Indole-3-butyric acid

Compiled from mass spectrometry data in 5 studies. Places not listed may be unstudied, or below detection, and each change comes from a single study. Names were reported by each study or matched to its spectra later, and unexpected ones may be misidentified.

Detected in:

- urine (Homo sapiens): 1 study
- cecal contents (Mus musculus with Bacteroides thetaiotaomicron): 1 study
- cecal contents (Mus musculus with Clostridium sporogenes): 1 study
- feces (Mus musculus with Bacteroides thetaiotaomicron): 1 study
- feces (Mus musculus with Clostridium sporogenes): 1 study
- urine (Mus musculus with Bacteroides thetaiotaomicron): 1 study
- urine (Mus musculus with Clostridium sporogenes): 1 study
- feces (Mus musculus): 1 study
- extensor digitorum longus muscle (Mus musculus): 1 study
- soleus muscle (Mus musculus): 1 study
- leaf (Zea mays): 1 study
- leaf (Zea mays with Cochliobolus heterostrophus): 1 study

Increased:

- Clostridium sporogenes mono-colonization vs germ-free — cecal contents of adult male Swiss Webster mice — 2.2-fold (n=4)
- Clostridium sporogenes mono-colonization vs germ-free — feces of adult male Swiss Webster mice — 2.4-fold (n=4)